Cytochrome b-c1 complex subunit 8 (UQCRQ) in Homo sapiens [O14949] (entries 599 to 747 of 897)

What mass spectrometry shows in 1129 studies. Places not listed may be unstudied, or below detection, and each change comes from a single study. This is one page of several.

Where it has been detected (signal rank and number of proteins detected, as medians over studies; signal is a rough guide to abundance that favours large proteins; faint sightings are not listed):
• giant cell tumor of bone cells	rank 3200 of 7000 (1 study)
• mitral valve	rank 2100 of 3000 (1 study)
• 2102Ep cells	rank 2100 of 3200 (1 study)
• ovarian clear cell carcinoma cells	rank 3000 of 6100 (1 study)
• stem cell-derived cerebral organoids	rank 2900 of 5600 (1 study)
• CHME3 cells	rank 2400 of 3800 (1 study)
• T-ALL cells	rank 2700 of 4800 (2 studies, 1300 to 4100)
• NALM-6 cells	rank 3500 of 8100 (1 study)
• NCI-H929 cells	rank 3600 of 8500 (1 study)
• NT2-D1 cells	rank 2700 of 4800 (1 study)
• embryoid bodies	rank 3400 of 7200 (1 study)
• Mast97 cells	rank 3700 of 8700 (1 study)
• A431/CCKBR cells	rank 2400 of 3500 (1 study)
• esophagus	rank 3100 of 5900 (2 studies, 2400 to 3900)
• NCI-H1568 cells	rank 3500 of 7200 (1 study)
• 1BR3-hTERT cells	rank 3500 of 7400 (1 study)
• MRC-5 cells	rank 3200 of 5900 (1 study)
• coronary artery smooth muscle cells	rank 2500 of 3600 (2 studies, 2300 to 2600)
• MRC-5 cells (Homo sapiens with Simian adenovirus Y25 with Severe acute respiratory syndrome coronavirus 2)	rank 3200 of 5900 (1 study)
• mature monocyte-derived dendritic cells (Homo sapiens with human herpesvirus 2)	rank 2600 of 3800 (1 study)
• iPSC-derived midbrain progenitor cells	rank 3400 of 6700 (1 study)
• fibroblasts (Homo sapiens with human cytomegalovirus)	rank 3400 of 6600 (1 study)
• intestinal epithelial cell monolayers	rank 3100 of 5500 (1 study)
• osteoblasts	rank 3600 of 7100 (1 study)
• T2 cells	rank 2900 of 4700 (1 study)
• MAST109 cells	rank 4000 of 8700 (1 study)
• organotypic epidermis	rank 3600 of 6700 (1 study)
• BJ-5ta cells	rank 3500 of 6400 (1 study)
• iPSC-derived neuronal cells	rank 3800 of 7600 (1 study)
• OECM-1 cells	rank 3600 of 6700 (1 study)
• iPSC-derived retinal pigment epithelium	rank 3900 of 7600 (1 study)
• mesangial cells	rank 3700 of 6800 (1 study)
• urothelial cells (Homo sapiens with BK polyomavirus)	rank 3900 of 7500 (1 study)
• mammary xenograft tumor (Homo sapiens with Mus musculus)	rank 4100 of 8100 (1 study)
• HFFF-TERT fibroblasts	rank 3400 of 5700 (1 study)
• THP-1 macrophages (Homo sapiens with Vaccinia virus)	rank 3900 of 7200 (1 study)
• colon cancer cells	rank 3600 of 6100 (1 study)
• hTERT RPE-1 cells	rank 3900 of 7100 (3 studies, 1700 to 4500)
• urothelial cells	rank 4000 of 7500 (1 study)
• RC-K8 cells	rank 4100 of 7800 (1 study)
• HaCaT cells (Homo sapiens with Human alphaherpesvirus 1)	rank 3500 of 5800 (1 study)
• renal proximal tubular epithelial cells (Homo sapiens with BK polyomavirus)	rank 4100 of 7500 (1 study)
• renal proximal tubular epithelial cells	rank 4100 of 7500 (1 study)
• luminal progenitor cells	rank 3600 of 5800 (1 study)
• HFFF-TERT fibroblasts (Homo sapiens with Vaccinia virus)	rank 3700 of 5800 (1 study)
• HFFF-TERT fibroblasts (Homo sapiens with Human betaherpesvirus 5)	rank 4100 of 7000 (2 studies)
• tumor pericytes	rank 3700 of 5600 (1 study)
• OCI-Ly1 cells	rank 4400 of 7900 (1 study)
• MOLT-4 cells	rank 3800 of 5600 (2 studies, 3500 to 4100)
• pancreatic neuroendocrine neoplasm	rank 4200 of 7000 (1 study)
• midbrain organoids	rank 4000 of 6300 (1 study)
• COR-L24 cells	rank 4700 of 8500 (1 study)
• tumor	rank 4100 of 6200 (1 study)
• lentoid bodies	rank 4800 of 8700 (1 study)
• A549-hACE2 cells	rank 4300 of 6700 (1 study)
• MD55A3 cells	rank 4600 of 7700 (1 study)
• A549-hACE2 cells (Homo sapiens with Severe acute respiratory syndrome coronavirus 2)	rank 4400 of 6700 (1 study)
• HFFF-TERT fibroblasts (Homo sapiens with human cytomegalovirus)	rank 4700 of 7300 (1 study)
• HFFF2 cells (Homo sapiens with Human betaherpesvirus 5)	rank 4600 of 6800 (1 study)

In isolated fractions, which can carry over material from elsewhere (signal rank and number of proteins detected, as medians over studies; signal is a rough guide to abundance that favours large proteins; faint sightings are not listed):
• induced pluripotent stem cells, mitochondria-enriched membranes	rank 61 of 3300 (1 study)
• angular gyrus, sarkosyl-insoluble fraction	rank 92 of 7500 (1 study)
• U2OS cells, mitochondria-enriched membranes	rank 91 of 3900 (1 study)
• U2OS cells, mitochondrial membranes	rank 110 of 3600 (1 study)
• umbilical vein endothelial cells, mitochondria	rank 130 of 2900 (1 study)
• MCF-12F cells, mitochondria	rank 130 of 2100 (1 study)
• HCT116 cells, mitochondria	rank 130 of 1900 (2 studies)
• T47D cells, mitochondria	rank 160 of 2100 (1 study)
• skeletal muscle, mitochondria-enriched fraction	rank 130 of 1100 (1 study)
• K562 cells, mitochondria	rank 230 of 3100 (1 study)
• SUM159PT cells, lipid droplets	rank 100 of 620 (1 study)
• SHEP21N cells, membranes	rank 240 of 3200 (1 study)
• HEK293T cells, mitochondria	rank 240 of 2800 (3 studies, 110 to 540)
• MDA-MB-231 cells, mitochondria	rank 210 of 2100 (1 study)
• substantia nigra, synaptosomes	rank 160 of 1100 (1 study)
• fibroblasts, mitochondria-enriched membranes	rank 310 of 3100 (1 study)
• HEK293 cells, mitochondria	rank 330 of 3400 (3 studies, 200 to 380)
• cerebral cortex, microvessels	rank 470 of 6100 (1 study)
• P493-6 cells, membranes	rank 330 of 2700 (1 study)
• neuroblastoma xenograft, plasma membrane	rank 410 of 4300 (1 study)
• pancreatic stellate cells, cell surface	rank 290 of 1800 (1 study)
• SK-N-BE(2)-C cells, plasma membrane	rank 510 of 4900 (1 study)
• angular gyrus, Sarkosyl-soluble fraction	rank 470 of 4000 (1 study)
• umbilical vein endothelial cells, mitochondria (Homo sapiens with Acinetobacter baumannii)	rank 390 of 2600 (1 study)
• K562 cells, mitochondria insoluble fraction	rank 400 of 2700 (1 study)
• pancreatic cancer cell lines, nucleus	rank 410 of 2800 (1 study)
• THP-1 macrophages, lipid droplets	rank 310 of 1600 (1 study)
• SK-N-AS cells, plasma membrane	rank 560 of 4400 (1 study)
• skin, amyloid fibril extract	rank 380 of 1900 (1 study)
• Kelly cells, plasma membrane	rank 510 of 3400 (1 study)
• PANC-1 cells, cell surface	rank 350 of 1400 (1 study)
• middle frontal gyrus, membranes	rank 380 of 1700 (1 study)
• glomerulus, cellular fraction	rank 450 of 2300 (1 study)
• HL-60 cells, nucleus	rank 410 of 1900 (1 study)
• substantia nigra, neuromelanin granules	rank 410 of 1800 (1 study)
• A549 cells, nucleus	rank 390 of 1500 (1 study)
• U2OS cells, nucleus	rank 400 of 1600 (1 study)
• fetal cortex cerebroids, soluble ECM fraction	rank 550 of 2800 (1 study)
• kidney organoids, cellular fraction	rank 680 of 4100 (1 study)
• apoptotic bodies, extracellular vesicles	rank 500 of 2200 (1 study)
• IMR-5 cells, plasma membrane	rank 720 of 4500 (1 study)
• retina, RIPA buffer extract	rank 760 of 4600 (1 study)
• brain white matter, myelin	rank 760 of 4600 (1 study)
• kidney organoids, extracellular matrix	rank 680 of 3500 (1 study)
• RPMI 8226 cells, cell surface	rank 670 of 3400 (1 study)
• SK-BR-3 cells, membranes	rank 570 of 2500 (1 study)
• lung adenocarcinoma cell lines, membranes	rank 540 of 2200 (1 study)
• myeloma plasma cells, cell surface	rank 530 of 2000 (1 study)
• MOLM-13 cells, mitochondria	rank 540 of 2100 (1 study)
• iPSC-derived cardiac fibroblast matrix, decellularized extracellular matrix	rank 900 of 5700 (1 study)
• spinal cord, synaptoneurosomes	rank 910 of 5500 (1 study)
• DOK cells, migrasomes	rank 590 of 2300 (1 study)
• 16HBE14o- cells, microvesicles	rank 780 of 3800 (1 study)
• HAP1 cells, mitochondria	rank 660 of 2700 (1 study)
• U2OS cells, chromatin	rank 710 of 3100 (1 study)
• liver, low-speed pellet	rank 780 of 3600 (1 study)
• iPSC-derived motor neurons, synaptosomes	rank 750 of 3300 (1 study)
• HEK293 cells, nucleoplasm	rank 780 of 3400 (1 study)
• liver, microsomes	rank 840 of 3800 (1 study)
• Caco-2 cells, membranes	rank 700 of 2600 (1 study)
• engineered vascular tissue, soluble extract	rank 1200 of 8100 (1 study)
• fetal cortex cerebroids, insoluble extracellular matrix fraction	rank 700 of 2500 (1 study)
• SH-SY5Y cells, plasma membrane	rank 960 of 4600 (1 study)
• IMR-90 cells, soluble fraction	rank 1200 of 7100 (1 study)
• HCT116 cells, membranes	rank 860 of 3100 (2 studies, 660 to 1100)
• retinal pigment epithelium, mitochondria-enriched fraction	rank 1000 of 4100 (1 study)
• glioblastoma cells, mitochondria-associated membranes	rank 1400 of 7500 (1 study)
• NCCIT cells, membranes	rank 950 of 3400 (1 study)
• HEK293 cells, soluble fraction	rank 1100 of 4200 (1 study)
• BLaER1 cells, chromatin	rank 1100 of 4800 (1 study)
• IMR-90 cells, insoluble fraction	rank 1500 of 7300 (1 study)
• NLF cells, plasma membrane	rank 1100 of 4300 (1 study)
• LAPC-4 cells, extracellular vesicles	rank 1500 of 5600 (1 study)
• HCT116 cells, nucleus	rank 1400 of 4700 (1 study)
• cerebral cortex, synaptoneurosomes	rank 1600 of 5400 (1 study)

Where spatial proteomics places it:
• mitochondrion	U2OS cells, NCI-H1568 cells, NCI-H1975 cells, NCI-H2009 cells, NCI-H727 cells, Flp-In 293 cells, MRC-5 cells, fibroblasts, HEK293 cells, SGBS adipocytes, THP-1 cells, iNeurons, iPSC-CMs, A549 cells

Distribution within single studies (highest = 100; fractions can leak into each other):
• HCC1419 cells 100, MCF7 cells 80, T47D cells 72, HCC1143 cells 62, down to HCC38 cells 45
• hepatocytes 100, liver sinusoidal endothelial cells 13, hepatic stellate cells 5, Kupffer cells 3
• EBV B lymphoblastoid cells cell surface 100, RS4;11 cells cell surface 67, BEL-1 cells cell surface 59, KOPN-8 cells cell surface 43, down to SUP-B15 cells cell surface 20
• MOLM-13 cells 100, MV4-11 cells 96, HL-60 cells 90, EOL-1 cells 76, down to Mono-Mac-6 cells 22
• TT cells 100, SU.86.86 cells 72, KYSE-270 cells 72, COR-L24 cells 16
• CAL-33 cells 100, HEK293T cells 73, SK-N-AS cells 68, Jurkat cells 44
• pelvis 100, vertebra 55, skull 46
• HuH-1 cells 100, HepG2 cells 91, SNU-182 cells 85, HLE cells 67, down to Hep3B cells 27
• MCF7 cells 100, K562 cells 87, BLM cells 83, NCI-H2030 cells 78, down to Jurkat cells 36
• AsPC-1 cells 100, MIA PaCa-2 cells 86, Panc 10.05 cells 38, PANC-1 cells 26, down to SW1990 cells 12
• HuH-1 cells 100, HepG2 cells 91, SNU-182 cells 85, HLE cells 67, down to PH5CM-LTb1 cells 13
• KURAMOCHI cells 100, JHOC-5 cells 57, A2780 cells 54, CaOV3 cells 54, down to ES-2 cells 35
• MCF10A cells 100, BT-549 cells 30, MDA-MB-231 cells 17
• fractions of HEK293T cells: REEP5-positive ER membrane vesicles 100, whole 30, microsomes 20